**Ptges, Prostaglandin E synthase in Mus musculus [Q9JM51]**

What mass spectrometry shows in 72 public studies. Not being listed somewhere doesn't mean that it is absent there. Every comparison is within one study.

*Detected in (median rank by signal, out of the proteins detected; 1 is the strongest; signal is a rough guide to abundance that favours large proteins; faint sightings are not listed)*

* sperm	rank 320 of 4200 (3 studies, 310 to 1500)
* prostate	rank 440 of 3100 (2 studies, 250 to 630)
* ovary	rank 840 of 7900 (1 study)
* epididymal white adipose tissue	rank 800 of 6200 (3 studies, 620 to 1800)
* tenocytes	rank 900 of 6200 (1 study)
* visceral adipose tissue	rank 1700 of 8700 (1 study)
* gonadal white adipocytes	rank 1700 of 7600 (1 study)
* subcutaneous white adipose tissue	rank 1600 of 6100 (3 studies, 1000 to 2000)
* adipose tissue	rank 1600 of 6500 (1 study)
* subcutaneous adipose tissue	rank 2000 of 8700 (1 study)
* pulmonary artery smooth muscle cells	rank 990 of 2200 (1 study)
* CT26 cells	rank 970 of 2100 (1 study)
* gonadal adipose tissue	rank 2000 of 6400 (1 study)
* cortical astrocytes	rank 2200 of 6500 (1 study)
* kidney tubules	rank 2200 of 6100 (2 studies, 2000 to 2500)
* peritoneal macrophages	rank 2400 of 6800 (1 study)
* skin fibroblasts	rank 2200 of 5400 (1 study)
* spleen	rank 2900 of 8100 (3 studies, 2900 to 4700)
* blastocyst	rank 2400 of 4400 (3 studies, 2200 to 3200)
* lung	rank 3400 of 8200 (6 studies, 2800 to 5200)
* LLC cells	rank 2800 of 5500 (1 study)
* lung adenocarcinoma cells	rank 2800 of 5500 (1 study)
* embryonic fibroblasts	rank 3100 of 6400 (6 studies, 940 to 5400)
* kidney	rank 3500 of 7900 (5 studies, 2500 to 5200)
* brown adipose tissue	rank 3100 of 6100 (3 studies, 2100 to 3900)
* paw skin	rank 3500 of 6900 (2 studies, 3200 to 3700)
* MH22a cells	rank 3300 of 6300 (1 study)
* sciatic nerve	rank 3500 of 7000 (3 studies, 2800 to 3900)
* dorsal root ganglion	rank 4100 of 8800 (2 studies, 3700 to 4500)
* astrocytes	rank 3500 of 6200 (1 study)
* cultured microglia	rank 3800 of 7000 (1 study)
* E0771 cells	rank 3500 of 6000 (1 study)
* embryonic stem cells	rank 3200 of 5000 (3 studies, 1600 to 3400)
* calvarial osteoblasts	rank 3400 of 4800 (1 study)
* colon	rank 4400 of 8200 (2 studies, 4100 to 4800)
* small intestine	rank 4100 of 6900 (1 study)
* cortex	rank 4000 of 6700 (1 study)
* ML-1 cells	rank 4800 of 7000 (1 study)
* stomach	rank 5000 of 7700 (1 study)

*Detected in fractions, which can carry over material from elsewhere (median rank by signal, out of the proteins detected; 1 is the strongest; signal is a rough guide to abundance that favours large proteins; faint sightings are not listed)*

* E0771 LM2 cells, plasma membrane	rank 150 of 3300 (1 study)
* adipocytes, extracellular vesicles	rank 430 of 1800 (1 study)

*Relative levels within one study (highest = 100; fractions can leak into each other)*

* kidney 100, brain 24, liver 17
* subcutaneous white adipose tissue 100, gonadal adipose tissue 100, spleen 52, lung 47, down to large intestine 21

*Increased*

* blastocyst vs full-grown oocyte [blastocysts from C57BL/6J female x PWK/PhJ male mice, cultured in vitro from 8-cell embryos vs full-grown oocytes of C57BL/6J female mice]: quantified only in Blastocyst (n=2)
* mTOR inhibitor (5 days) vs normal E4.5 [single pre-implantation mouse embryos]: 2.3× (n=4)
* L-carnitine vs none, both under mTOR inhibitor for 2 days [single pre-implantation mouse embryos]: 1.6× (n=5)
* Compound 27 Elovl1 inhibitor (7 days) vs vehicle [membrane fraction of bone marrow cells from INR leukemic mice co-cultured with bone marrow endothelial cells]: 7.5× (n=3)
* LPS (10 ng/ml, 24 h) vs untreated [bone marrow-derived macrophages differentiated in vitro with M-CSF from C57BL/6J mice]: 59× (n=4)
* Emc3 knockout vs floxed control [brown adipose tissue of mice]: quantified only in Emc3 KO (n=3)
* CYLD-deficient vs wild-type, day 3 of reprogramming [mouse embryonic fibroblasts and early iPSC colonies during reprogramming with Yamanaka factors]: 4.4× (n=3)
* CYLD-deficient vs wild-type, day 4 of reprogramming [mouse embryonic fibroblasts and early iPSC colonies during reprogramming with Yamanaka factors]: 3× (n=3)
* Neisseria OMVs (50 µg/mL, 24 h) vs PBS [mouse macrophages in culture]: 28× (n=3)
* imiquimod with vehicle gel vs vehicle gel only [back skin of adult mice]: 3× (n=6)

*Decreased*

* obese vs lean mice, ultracentrifugation-isolated AdEVs [adipocyte-derived extracellular vesicles from epididymal white adipose tissue of male C57BL/6J mice, isolated by ultracentrifugation]: 2.9× (n=4)
* obese vs lean mice, SEC-isolated AdEVs [adipocyte-derived extracellular vesicles from epididymal white adipose tissue of male C57BL/6J mice, isolated by size-exclusion chromatography]: 5.5× (n=4)
* day 3 vs day 0 of reprogramming, wild-type [mouse embryonic fibroblasts and early iPSC colonies during reprogramming with Yamanaka factors]: 4.7× (n=3)
* day 3 vs day 0 of reprogramming, CYLD-deficient [mouse embryonic fibroblasts and early iPSC colonies during reprogramming with Yamanaka factors]: 4.4× (n=3)
* anti-IL-17RA antibody vs vehicle gel, both with imiquimod [back skin of adult mice]: 1.7× (n=6)
* high-fat diet vs control diet [visceral white adipose tissue of adult male C57BL/6 mice]: 2.4× (n=6)
* Fgf21 knockout vs wild type, both on high-fat 5% protein diet [white adipose tissue of mice]: 3.6× (n=3)

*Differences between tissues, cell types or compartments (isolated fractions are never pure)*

* FnBPA5-positive vs FnBPA5-negative regions [Salmonella-infected cecal mucosa of adult C57BL/6 mice, laser-capture microdissected, day 3 after infection]: 5× higher (n=4)
* cTECs vs mTECs [Mus musculus]: 2.7× lower (n=3)
* dorsal spinal cord vs dorsal root ganglia [Mus musculus]: quantified only in DRG (n=6)
* villi vs crypts, both pair-fed [Mus musculus]: 1.8× higher (n=7)
* kidney vs brain [Mus musculus]: 4.2× higher (n=2)